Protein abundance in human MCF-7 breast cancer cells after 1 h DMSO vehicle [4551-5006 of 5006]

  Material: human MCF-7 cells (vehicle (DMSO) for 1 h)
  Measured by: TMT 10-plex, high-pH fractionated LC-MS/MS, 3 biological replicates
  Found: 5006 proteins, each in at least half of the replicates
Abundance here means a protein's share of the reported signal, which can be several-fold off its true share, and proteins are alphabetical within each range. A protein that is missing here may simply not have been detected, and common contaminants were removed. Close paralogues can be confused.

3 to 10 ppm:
  AARSD1 – Alanyl-tRNA editing protein Aarsd1
  ABCB8 – Mitochondrial potassium channel ATP-binding subunit
  ACAD10 – Acyl-CoA dehydrogenase family member 10
  ACTBL2 – Beta-actin-like protein 2
  ACTR1B – Beta-centractin
  ADAM15 – Disintegrin and metalloproteinase domain-containing protein 15
  ADAM17 – Disintegrin and metalloproteinase domain-containing protein 17
  ADD3 – Gamma-adducin
  ADGRE5 – Adhesion G protein-coupled receptor E5
  AGA – N(4)-(beta-N-acetylglucosaminyl)-L-asparaginase
  AGO1 – Protein argonaute-1
  AGPAT5 – 1-acyl-sn-glycerol-3-phosphate acyltransferase epsilon
  AMIGO2 – Amphoterin-induced protein 2
  AMOTL2 – Angiomotin-like protein 2
  ANKRD27 – Ankyrin repeat domain-containing protein 27
  ANO10 – Anoctamin-10
  AP1G2 – AP-1 complex subunit gamma-like 2
  APLP2 – Amyloid beta precursor like protein 2
  ARHGAP36 – Rho GTPase-activating protein 36
  ARHGEF10 – Rho guanine nucleotide exchange factor 10
  ARHGEF12 – Rho guanine nucleotide exchange factor 12
  ARHGEF5 – Rho guanine nucleotide exchange factor 5
  ARL5A – ADP-ribosylation factor-like protein 5A
  ARRB2 – Beta-arrestin-2
  ARRDC3 – Arrestin domain-containing protein 3
  ASPH – Aspartyl/asparaginyl beta-hydroxylase
  ATG2B – Autophagy-related protein 2 homolog B
  ATP11A – Phospholipid-transporting ATPase IH
  ATP4A – Potassium-transporting ATPase alpha chain 1
  BBLN – Bublin coiled-coil protein
  BCL7B – B-cell CLL/lymphoma 7 protein family member B
  BCL7C – B-cell CLL/lymphoma 7 protein family member C
  BLM – RecQ-like DNA helicase BLM
  BRAF – Serine/threonine-protein kinase B-raf
  BRAP – BRCA1-associated protein
  BRD3 – Bromodomain-containing protein 3
  BUB1 – Mitotic checkpoint serine/threonine-protein kinase BUB1
  C15orf40 – UPF0235 protein C15orf40
  CAMK1 – Calcium/calmodulin-dependent protein kinase type 1
  CAMK2G – Calcium/calmodulin-dependent protein kinase type II subunit gamma
  CCDC88C – Protein Daple
  CCNB2 – G2/mitotic-specific cyclin-B2
  CCNY – Cyclin-Y
  CDCA3 – Cell division cycle-associated protein 3
  CDH3 – Cadherin-3
  CDK5 – Cyclin-dependent kinase 5
  CDK5RAP1 – Mitochondrial tRNA methylthiotransferase CDK5RAP1
  CDK6 – Cyclin-dependent kinase 6
  CEMIP2 – Cell surface hyaluronidase CEMIP2
  CENPF – Centromere protein F
  CENPQ – Centromere protein Q
  CEP170B – Centrosomal protein of 170 kDa protein B
  CEP41 – Centrosomal protein of 41 kDa
  CGREF1 – Cell growth regulator with EF hand domain protein 1
  CHAF1B – Chromatin assembly factor 1 subunit B
  CHDH – Choline dehydrogenase, mitochondrial
  CHFR – E3 ubiquitin-protein ligase CHFR
  CHKA – Choline kinase alpha
  CHMP4C – Charged multivesicular body protein 4c
  CHN1 – N-chimaerin
  CHURC1 – Protein Churchill
  CINP – Cyclin-dependent kinase 2-interacting protein
  CLCC1 – Chloride channel CLIC-like protein 1
  CLSPN – Claspin
  CNNM2 – Metal transporter CNNM2
  CNNM3 – Metal transporter CNNM3
  CNOT6 – CCR4-NOT transcription complex subunit 6
  COASY – Bifunctional coenzyme A synthase
  COMMD9 – COMM domain-containing protein 9
  COP1 – E3 ubiquitin-protein ligase COP1
  COQ8B – Atypical kinase COQ8B, mitochondrial
  CSNK1G3 – Casein kinase I isoform gamma-3
  CSTF2T – Cleavage stimulation factor subunit 2 tau variant
  CTNNA2 – Catenin alpha-2
  DBNDD1 – Dysbindin domain-containing protein 1
  DCP1A – mRNA-decapping enzyme 1A
  DCUN1D3 – DCN1-like protein 3
  DDX59 – Probable ATP-dependent RNA helicase DDX59
  DGCR8 – Microprocessor complex subunit DGCR8
  DHRSX – Polyprenol dehydrogenase
  DHX57 – Putative ATP-dependent RNA helicase DHX57
  DMAC2 – Distal membrane-arm assembly complex protein 2
  DMXL2 – DmX-like protein 2
  DNAJA4 – DnaJ homolog subfamily A member 4
  DTWD2 – tRNA-uridine aminocarboxypropyltransferase 2
  DVL1 – Segment polarity protein dishevelled homolog DVL-1
  E2F5 – Transcription factor E2F5
  ECI2 – Enoyl-CoA delta isomerase 2
  EEIG2 – EEIG family member 2
  EIF2AK4 – eIF-2-alpha kinase GCN2
  EIF4EBP1 – Eukaryotic translation initiation factor 4E-binding protein 1
  EIF4EBP2 – Eukaryotic translation initiation factor 4E-binding protein 2
  ELMO2 – Engulfment and cell motility protein 2
  ELP5 – Elongator complex protein 5
  EMC3 – ER membrane protein complex subunit 3
  EMC7 – Endoplasmic reticulum membrane protein complex subunit 7
  ENPP1 – Ectonucleotide pyrophosphatase/phosphodiesterase family member 1
  EPHA7 – Ephrin type-A receptor 7
  ESPN – Espin
  FAM174B – Membrane protein FAM174B
  FAM83G – Protein FAM83G
  FANCD2 – Fanconi anemia group D2 protein
  FARP2 – FERM, ARHGEF and pleckstrin domain-containing protein 2
  FCF1 – rRNA-processing protein FCF1 homolog
  FGFR1OP2 – FGFR1 oncogene partner 2
  FIGNL1 – Fidgetin-like protein 1
  FILIP1L – Filamin A-interacting protein 1-like
  FLCN – Folliculin
  FNDC3B – Fibronectin type III domain-containing protein 3B
  FOCAD – Focadhesin
  FOXO3 – Forkhead box protein O3
  FOXP4 – Forkhead box protein P4
  FREM2 – FRAS1-related extracellular matrix protein 2
  FRMD8 – FERM domain-containing protein 8
  GALNT6 – Polypeptide N-acetylgalactosaminyltransferase 6
  GATAD1 – GATA zinc finger domain-containing protein 1
  GCFC2 – Intron Large complex component GCFC2
  GEMIN2 – Gem-associated protein 2
  GLRX – Glutaredoxin-1
  GNPDA2 – Glucosamine-6-phosphate deaminase 2
  GOLGA7 – Golgin subfamily A member 7
  GRK6 – G protein-coupled receptor kinase 6
  GTF2A1 – Transcription initiation factor IIA subunit 1
  GTPBP1 – GTP-binding protein 1
  GTPBP10 – GTP-binding protein 10
  HDAC6 – Protein deacetylase HDAC6
  HDHD2 – Haloacid dehalogenase-like hydrolase domain-containing protein 2
  HECTD3 – E3 ubiquitin-protein ligase HECTD3
  HOMER1 – Homer protein homolog 1
  HRAS – GTPase HRas
  HSP90AA4P – Putative heat shock protein HSP 90-alpha A4
  HSP90AB4P – Putative heat shock protein HSP 90-beta 4
  HSPA13 – Heat shock 70 kDa protein 13
  IBA57 – Iron-sulfur cluster assembly factor IBA57, mitochondrial
  IFT22 – Intraflagellar transport protein 22 homolog
  IFT56 – Intraflagellar transport protein 56
  IKBIP – Inhibitor of nuclear factor kappa-B kinase-interacting protein
  INSR – Insulin receptor
  INTS11 – Integrator complex subunit 11
  INTS7 – Integrator complex subunit 7
  ISG20L2 – Interferon-stimulated 20 kDa exonuclease-like 2
  JUN – Transcription factor Jun
  JUNB – Transcription factor JunB
  KAT8 – Histone acetyltransferase KAT8
  KATNA1 – Katanin p60 ATPase-containing subunit A1
  KDM4B – Lysine-specific demethylase 4B
  KIAA1143 – Uncharacterized protein KIAA1143
  KIF1A – Kinesin-like protein KIF1A
  KIF1C – Kinesin-like protein KIF1C
  KIFAP3 – Kinesin-associated protein 3
  KLC3 – Kinesin light chain 3
  KLHL11 – Kelch-like protein 11
  KMT2C – Histone-lysine N-methyltransferase 2C
  KRAS – GTPase KRas
  KTI12 – Protein KTI12 homolog
  LDAH – Lipid droplet-associated hydrolase
  LDHB – L-lactate dehydrogenase B chain
  LDLR – Low-density lipoprotein receptor
  LEMD3 – Inner nuclear membrane protein Man1
  LENG9 – Leukocyte receptor cluster member 9
  LGALSL – Galectin-related protein
  LHPP – Phospholysine phosphohistidine inorganic pyrophosphate phosphatase
  LLPH – Protein LLP homolog
  LMO7 – LIM domain only protein 7
  LMTK2 – Serine/threonine-protein kinase LMTK2
  LTN1 – E3 ubiquitin-protein ligase listerin
  LZTS2 – Leucine zipper putative tumor suppressor 2
  MAF1 – Repressor of RNA polymerase III transcription MAF1 homolog
  MAFK – Transcription factor MafK
  MAN2A2 – Alpha-mannosidase 2x
  MAP4K5 – Mitogen-activated protein kinase kinase kinase kinase 5
  MAP7D1 – MAP7 domain-containing protein 1
  MAPK9 – Mitogen-activated protein kinase 9
  MBTPS1 – Membrane-bound transcription factor site-1 protease
  MED14 – Mediator of RNA polymerase II transcription subunit 14
  MED19 – Mediator of RNA polymerase II transcription subunit 19
  MICU1 – Calcium uptake protein 1, mitochondrial
  MIER1 – Mesoderm induction early response protein 1
  MINK1 – Misshapen-like kinase 1
  MKRN1 – E3 ubiquitin-protein ligase makorin-1
  MLKL – Mixed lineage kinase domain-like protein
  MORC3 – MORC family CW-type zinc finger protein 3
  MRGBP – MRG/MORF4L-binding protein
  MROH1 – Maestro heat-like repeat-containing protein family member 1
  MRPL14 – Large ribosomal subunit protein uL14m
  MRPL23 – Large ribosomal subunit protein uL23m
  MRPL42 – Large ribosomal subunit protein mL42
  MSTO1 – Protein misato homolog 1
  MTERF3 – Transcription termination factor 3, mitochondrial
  MTMR4 – Phosphatidylinositol-3,5-bisphosphate 3-phosphatase MTMR4
  MTO1 – 5-taurinomethyluridine-[tRNA] synthase subunit MTO1, mitochondrial
  MUC5B – Mucin-5B
  NAA30 – N-alpha-acetyltransferase 30
  NAPB – Beta-soluble NSF attachment protein
  NARS2 – Asparaginyl-tRNA synthetase
  NBAS – NBAS subunit of NRZ tethering complex
  NBEA – Neurobeachin
  NBR1 – Next to BRCA1 gene 1 protein
  NCEH1 – Neutral cholesterol ester hydrolase 1
  NCKIPSD – NCK-interacting protein with SH3 domain
  NDUFAF5 – Arginine-hydroxylase NDUFAF5, mitochondrial
  NEK9 – Serine/threonine-protein kinase Nek9
  NEPRO – Nucleolus and neural progenitor protein
  NES – Nestin
  NFATC3 – Nuclear factor of activated T-cells, cytoplasmic 3
  NIPSNAP2 – Protein NipSnap homolog 2
  NKAP – NF-kappa-B-activating protein
  NME7 – Nucleoside diphosphate kinase homolog 7
  NOL4L – Nucleolar protein 4-like
  NOMO1 – BOS complex subunit NOMO1
  NOTCH3 – Neurogenic locus notch homolog protein 3
  NRBF2 – Nuclear receptor-binding factor 2
  NSD2 – Histone-lysine N-methyltransferase NSD2
  NSL1 – Kinetochore-associated protein NSL1 homolog
  NSUN4 – 5-cytosine rRNA methyltransferase NSUN4
  NT5DC2 – 5'-nucleotidase domain-containing protein 2
  NTAN1 – Protein N-terminal asparagine amidohydrolase
  NUF2 – Kinetochore protein Nuf2
  NXN – Nucleoredoxin
  NXT1 – NTF2-related export protein 1
  NXT2 – NTF2-related export protein 2
  OIP5 – Protein Mis18-beta
  OPLAH – 5-oxoprolinase
  OTUD4 – OTU domain-containing protein 4
  PABPC1L – Polyadenylate-binding protein 1-like
  PACSIN1 – Protein kinase C and casein kinase substrate in neurons protein 1
  PALM3 – Paralemmin-3
  PALS1 – Protein PALS1
  PALS2 – Protein PALS2
  PARG – Poly(ADP-ribose) glycohydrolase
  PARP12 – Protein mono-ADP-ribosyltransferase PARP12
  PAXBP1 – PAX3- and PAX7-binding protein 1
  PAXIP1 – PAX-interacting protein 1
  PDSS2 – All trans-polyprenyl-diphosphate synthase PDSS2
  PEX1 – Peroxisomal ATPase PEX1
  PHLDB1 – Pleckstrin homology-like domain family B member 1
  PHYKPL – 5-phosphohydroxy-L-lysine phospho-lyase
  PICK1 – PRKCA-binding protein
  PIK3R4 – Phosphoinositide 3-kinase regulatory subunit 4
  PIP4K2B – Phosphatidylinositol 5-phosphate 4-kinase type-2 beta
  PKN2 – Serine/threonine-protein kinase N2
  PKP2 – Plakophilin-2
  PLEKHG3 – Pleckstrin homology domain-containing family G member 3
  PNMA1 – Paraneoplastic antigen Ma1
  POLD4 – DNA polymerase delta subunit 4
  POLI – DNA polymerase iota
  POLR3F – DNA-directed RNA polymerase III subunit RPC6
  POMP – Proteasome maturation protein
  POP7 – Ribonuclease P protein subunit p20
  PPFIA3 – Liprin-alpha-3
  PPIP5K2 – Inositol hexakisphosphate and diphosphoinositol-pentakisphosphate kinase 2
  PPP1R12B – Protein phosphatase 1 regulatory subunit 12B
  PPP2R5C – Serine/threonine-protein phosphatase 2A 56 kDa regulatory subunit gamma isoform
  PRKCH – Protein kinase C eta type
  PRKD2 – Serine/threonine-protein kinase D2
  PRNP – Major prion protein
  PTER – N-acetyltaurine hydrolase
  PXDN – Peroxidasin homolog
  Q6ZSR9 – Uncharacterized protein FLJ45252
  RAB3IP – Rab-3A-interacting protein
  RAB43 – Ras-related protein Rab-43
  RAC3 – Ras-related C3 botulinum toxin substrate 3
  RAD1 – Cell cycle checkpoint protein RAD1
  RAD18 – E3 ubiquitin-protein ligase RAD18
  RAD54B – DNA repair and recombination protein RAD54B
  RAPGEF6 – Rap guanine nucleotide exchange factor 6
  RBM42 – RNA-binding protein 42
  RBMXL1 – RNA binding motif protein, X-linked-like-1
  RBPJ – Recombining binding protein suppressor of hairless
  RC3H1 – Roquin-1
  RC3H2 – Roquin-2
  RCL1 – RNA 3'-terminal phosphate cyclase-like protein
  RECQL5 – ATP-dependent DNA helicase Q5
  RELL1 – RELT-like protein 1
  RGPD8 – RANBP2-like and GRIP domain-containing protein 8
  RILPL1 – RILP-like protein 1
  RIOK2 – Serine/threonine-protein kinase RIO2
  RMI1 – RecQ-mediated genome instability protein 1
  RNF123 – E3 ubiquitin-protein ligase RNF123
  RNF149 – E3 ubiquitin-protein ligase RNF149
  RNF169 – E3 ubiquitin-protein ligase RNF169
  RNF25 – E3 ubiquitin-protein ligase RNF25
  ROBO1 – Roundabout homolog 1
  RPAP1 – RNA polymerase II-associated protein 1
  RPF2 – Ribosome production factor 2 homolog
  RPP14 – Ribonuclease P protein subunit p14
  RPTOR – Regulatory-associated protein of mTOR
  RPUSD2 – Pseudouridylate synthase RPUSD2
  RWDD2B – RWD domain-containing protein 2B
  SCFD2 – Sec1 family domain-containing protein 2
  SCRN3 – Secernin-3
  SCYL3 – Protein-associating with the carboxyl-terminal domain of ezrin
  SEH1L – Nucleoporin SEH1
  SENP1 – Sentrin-specific protease 1
  SEPTIN10 – Septin-10
  SEPTIN6 – Septin-6
  SETD2 – Histone-lysine N-methyltransferase SETD2
  SEZ6L2 – Seizure 6-like protein 2
  SFXN4 – Sideroflexin-4
  SGF29 – SAGA-associated factor 29
  SH2D4A – SH2 domain-containing protein 4A
  SHARPIN – Sharpin
  SHFL – Shiftless antiviral inhibitor of ribosomal frameshifting protein
  SHROOM3 – Protein Shroom3
  SIPA1L1 – Signal-induced proliferation-associated 1-like protein 1
  SIX4 – Homeobox protein SIX4
  SLC9A7 – Sodium/hydrogen exchanger 7
  SLX9 – Ribosome biogenesis protein SLX9 homolog
  SMAD4 – Mothers against decapentaplegic homolog 4
  SMARCAD1 – SWI/SNF-related matrix-associated actin-dependent regulator of chromatin subfamily A containing DEAD/H box 1
  SMG6 – Telomerase-binding protein EST1A
  SMG7 – Nonsense-mediated mRNA decay factor SMG7
  SMYD5 – Protein-lysine N-trimethyltransferase SMYD5
  SNAPC4 – snRNA-activating protein complex subunit 4
  SNX18 – Sorting nexin-18
  SOS2 – Son of sevenless homolog 2
  SP110 – Sp110 nuclear body protein
  SP2 – Transcription factor Sp2
  SPG7 – Mitochondrial inner membrane m-AAA protease component paraplegin
  SPICE1 – Spindle and centriole-associated protein 1
  SRC – Proto-oncogene tyrosine-protein kinase Src
  SURF1 – Surfeit locus protein 1
  TADA3 – Transcriptional adapter 3
  TAF11 – Transcription initiation factor TFIID subunit 11
  TANC1 – Protein TANC1
  TAOK1 – Serine/threonine-protein kinase TAO1
  TBC1D10A – TBC1 domain family member 10A
  TBC1D9 – TBC1 domain family member 9
  TCEA2 – Transcription elongation factor A protein 2
  TCIRG1 – V-type proton ATPase 116 kDa subunit a 3
  TFDP1 – Transcription factor Dp-1
  TGFB1 – Transforming growth factor beta-1 proprotein
  THBD – Thrombomodulin
  TIMM17A – Mitochondrial import inner membrane translocase subunit Tim17-A
  TLE2 – Transducin-like enhancer protein 2
  TMCC1 – Transmembrane and coiled-coil domains protein 1
  TOPBP1 – DNA topoisomerase 2-binding protein 1
  TPCN1 – Two pore channel protein 1
  TRAM1 – Translocating chain-associated membrane protein 1
  TRIM16L – Tripartite motif-containing protein 16-like protein
  TSC2 – Tuberin
  TTC17 – Tetratricopeptide repeat protein 17
  TTC7A – Tetratricopeptide repeat protein 7A
  TTPAL – Alpha-tocopherol transfer protein-like
  TUBGCP3 – Gamma-tubulin complex component 3
  UBE2E3 – Ubiquitin-conjugating enzyme E2 E3
  UBR1 – E3 ubiquitin-protein ligase UBR1
  UBTD2 – Ubiquitin domain-containing protein 2
  UBXN6 – UBX domain-containing protein 6
  UNC119 – Protein unc-119 homolog A
  UNK – RING finger protein unkempt homolog
  USP16 – Ubiquitin carboxyl-terminal hydrolase 16
  USP19 – Ubiquitin carboxyl-terminal hydrolase 19
  USP25 – Ubiquitin carboxyl-terminal hydrolase 25
  UTP25 – U3 small nucleolar RNA-associated protein 25 homolog
  VPS13B – Intermembrane lipid transfer protein VPS13B
  WAC – WW domain-containing adapter protein with coiled-coil
  WDR13 – WD repeat-containing protein 13
  WDR45B – WD repeat domain phosphoinositide-interacting protein 3
  WDR54 – WD repeat-containing protein 54
  WDR59 – GATOR2 complex protein WDR59
  WNK2 – Serine/threonine-protein kinase WNK2
  WWC1 – Protein KIBRA
  WWP1 – NEDD4-like E3 ubiquitin-protein ligase WWP1
  XRN1 – 5'-3' exoribonuclease 1
  XYLB – Xylulose kinase
  YTHDC2 – 3'-5' RNA helicase YTHDC2
  ZBTB11 – Zinc finger and BTB domain-containing protein 11
  ZBTB7A – Zinc finger and BTB domain-containing protein 7A
  ZCCHC9 – Zinc finger CCHC domain-containing protein 9
  ZDHHC5 – Palmitoyltransferase ZDHHC5
  ZFYVE1 – Zinc finger FYVE domain-containing protein 1
  ZMYM3 – Zinc finger MYM-type protein 3
  ZNF148 – Zinc finger protein 148
  ZNF277 – Zinc finger protein 277
  ZNF598 – E3 ubiquitin-protein ligase ZNF598
  ZNF654 – Zinc finger protein 654
  ZNFX1 – NFX1-type zinc finger-containing protein 1
  ZNHIT2 – Zinc finger HIT domain-containing protein 2

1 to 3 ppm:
  AHCYL2 – Adenosylhomocysteinase 3
  ALDOB – Fructose-bisphosphate aldolase B
  AMDHD2 – N-acetylglucosamine-6-phosphate deacetylase
  ANKRD39 – Ankyrin repeat domain-containing protein 39
  ATAD3B – ATPase family AAA domain-containing protein 3B
  ATF1 – Cyclic AMP-dependent transcription factor ATF-1
  ATP11B – Phospholipid-transporting ATPase IF
  AURKB – Aurora kinase B
  BECN1 – Beclin-1
  BMP2K – BMP-2-inducible protein kinase
  C1orf226 – Uncharacterized protein C1orf226
  CALB2 – Calretinin
  CEP250 – Centrosome-associated protein CEP250
  CHAF1A – Chromatin assembly factor 1 subunit A
  COQ3 – Ubiquinone biosynthesis O-methyltransferase, mitochondrial
  CTCF – Transcriptional repressor CTCF
  DDX49 – Probable ATP-dependent RNA helicase DDX49
  DOK1 – Docking protein 1
  EP300 – Histone acetyltransferase p300
  FBXO9 – F-box only protein 9
  GNAQ – Guanine nucleotide-binding protein G(q) subunit alpha
  GOLIM4 – Golgi integral membrane protein 4
  GPSM1 – G-protein-signaling modulator 1
  HAUS8 – HAUS augmin-like complex subunit 8
  IQSEC1 – IQ motif and SEC7 domain-containing protein 1
  ITPKC – Inositol-trisphosphate 3-kinase C
  KALRN – Kalirin
  KRT7 – Keratin, type II cytoskeletal 7
  MACIR – Macrophage immunometabolism regulator
  MAP3K3 – Mitogen-activated protein kinase kinase kinase 3
  MARK3 – MAP/microtubule affinity-regulating kinase 3
  MMADHC – Cobalamin trafficking protein CblD
  MRTFA – Myocardin-related transcription factor A
  MT1X – Metallothionein-1X
  NARF – Nuclear prelamin A recognition factor
  NHLRC3 – NHL repeat-containing protein 3
  NRDE2 – Nuclear exosome regulator NRDE2
  NRIP1 – Nuclear receptor-interacting protein 1
  OSBP2 – Oxysterol-binding protein 2
  PDLIM2 – PDZ and LIM domain protein 2
  PFKFB3 – 6-phosphofructo-2-kinase/fructose-2,6-bisphosphatase 3
  PIK3C2B – Phosphatidylinositol 4-phosphate 3-kinase C2 domain-containing subunit beta
  PIP4P2 – Type 2 phosphatidylinositol 4,5-bisphosphate 4-phosphatase
  PITPNC1 – Cytoplasmic phosphatidylinositol transfer protein 1
  PKIA – cAMP-dependent protein kinase inhibitor alpha
  PPM1E – Protein phosphatase 1E
  PPP1R35 – Protein phosphatase 1 regulatory subunit 35
  PTPN9 – Tyrosine-protein phosphatase non-receptor type 9
  R3HCC1L – Coiled-coil domain-containing protein R3HCC1L
  RBM4 – RNA-binding protein 4
  REPS2 – RalBP1-associated Eps domain-containing protein 2
  RHOB – Rho-related GTP-binding protein RhoB
  RMC1 – Regulator of MON1-CCZ1 complex
  RPS6KA3 – Ribosomal protein S6 kinase alpha-3
  RPS6KB2 – Ribosomal protein S6 kinase beta-2
  RXRB – Retinoic acid receptor RXR-beta
  SCAMP4 – Secretory carrier-associated membrane protein 4
  SDF2 – Stromal cell-derived factor 2
  SH2B1 – SH2B adapter protein 1
  SLC7A6OS – Probable RNA polymerase II nuclear localization protein SLC7A6OS
  SMAD5 – Mothers against decapentaplegic homolog 5
  SNX33 – Sorting nexin-33
  TADA1 – Transcriptional adapter 1
  TANGO6 – Transport and Golgi organization protein 6 homolog
  TMT1B – Thiol S-methyltransferase TMT1B
  TNRC6A – Trinucleotide repeat-containing gene 6A protein
  TOR1AIP2 – Torsin-1A-interacting protein 2
  TP53BP2 – Apoptosis-stimulating of p53 protein 2
  TSEN2 – tRNA-splicing endonuclease subunit Sen2
  UNG – Uracil-DNA glycosylase
  USP1 – Ubiquitin carboxyl-terminal hydrolase 1
  VMA22 – Vacuolar ATPase assembly protein VMA22
  WDR20 – WD repeat-containing protein 20
  ZFAND2B – AN1-type zinc finger protein 2B
  ZFYVE19 – Abscission/NoCut checkpoint regulator
  ZNF592 – Zinc finger protein 592
  ZYG11B – Protein zyg-11 homolog B